## Ovis aries JEQ12_011548 – Phosphoglycerate mutase [A0A6P7DB54]

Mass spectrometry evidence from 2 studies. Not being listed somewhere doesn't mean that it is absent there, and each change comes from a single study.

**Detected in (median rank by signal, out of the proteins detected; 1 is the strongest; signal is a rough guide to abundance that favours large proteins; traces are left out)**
- liver; no. 390 of 4800 (1 study)

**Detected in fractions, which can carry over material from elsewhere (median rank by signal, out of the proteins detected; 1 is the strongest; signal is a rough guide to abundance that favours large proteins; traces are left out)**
- amniotic epithelial cells, microvesicle-depleted culture medium; no. 180 of 2100 (1 study)
- amniotic epithelial cells, culture medium; no. 300 of 2400 (1 study)